**CE 26:2**

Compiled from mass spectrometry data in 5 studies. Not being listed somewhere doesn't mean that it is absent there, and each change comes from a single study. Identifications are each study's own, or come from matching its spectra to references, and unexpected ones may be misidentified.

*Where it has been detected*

* CMT27 cells (Canis lupus familiaris) | 1 study
* CTAC cells (Canis lupus familiaris) | 1 study
* 22Rv1 cells (Homo sapiens) | 1 study
* A375 cells (Homo sapiens) | 1 study
* Hep3B cells (Homo sapiens) | 1 study
* adrenal gland (Mus musculus) | 1 study
* testis (Mus musculus) | 1 study